nqrA – Na(+)-translocating NADH-quinone reductase subunit A in Bacteroides thetaiotaomicron [Q8A8K7]

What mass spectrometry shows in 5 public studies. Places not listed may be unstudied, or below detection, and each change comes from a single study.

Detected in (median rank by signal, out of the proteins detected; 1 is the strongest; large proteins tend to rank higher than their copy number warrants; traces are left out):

  cultured cells (Bacteroides thetaiotaomicron with Agathobacter rectalis) [#120 of 2000 (1 study)]
  cultured cells [#140 of 1900 (4 studies, 100 to 270)]

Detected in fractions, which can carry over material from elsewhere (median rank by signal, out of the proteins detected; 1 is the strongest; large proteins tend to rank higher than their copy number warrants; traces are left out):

  cultured cells, membranes [#12 of 3200 (1 study)]

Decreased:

  Bacteroides thetaiotaomicron VPI-5482 cultures in minimal medium; egg-white protein vs glucose as sole carbon source: 1.8× (n=3)
  Bacteroides thetaiotaomicron VPI-5482 cultures in minimal medium; mucin vs glucose as sole carbon source: 1.8× (n=3)
  Bacteroides thetaiotaomicron VPI-5482 cultures in minimal medium; soy protein vs glucose as sole carbon source: 1.7× (n=3)
  whole cells of Bacteroides thetaiotaomicron VPI-5482; rokA (glucokinase) deletion vs wild type: 1.6× (n=5)